**Macaca mulatta Nucleobindin-2 (NUCB2)**

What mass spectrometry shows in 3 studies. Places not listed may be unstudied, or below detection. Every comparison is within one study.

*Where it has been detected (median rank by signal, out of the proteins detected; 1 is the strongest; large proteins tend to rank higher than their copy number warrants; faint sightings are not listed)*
* pituitary gland	no. 280 of 7200 (1 study)
* seminal plasma	no. 290 of 1600 (1 study)
* pancreas	no. 860 of 5300 (1 study)
* stomach	no. 1600 of 6600 (1 study)
* skin of back	no. 1500 of 5300 (1 study)
* duodenum	no. 1700 of 5900 (1 study)
* fallopian tube	no. 2400 of 6400 (1 study)
* spleen	no. 2400 of 6400 (1 study)
* thyroid gland	no. 2300 of 5000 (1 study)
* adrenal gland	no. 3000 of 7100 (1 study)
* uterus	no. 2500 of 4800 (1 study)
* cecum	no. 2900 of 6500 (1 study)
* aortic arch	no. 2800 of 4800 (1 study)
* thymus	no. 3600 of 6800 (1 study)

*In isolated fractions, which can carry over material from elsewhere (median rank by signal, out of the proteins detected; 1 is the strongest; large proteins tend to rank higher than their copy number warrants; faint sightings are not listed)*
* amniotic fluid, depleted of abundant proteins	no. 330 of 1300 (1 study)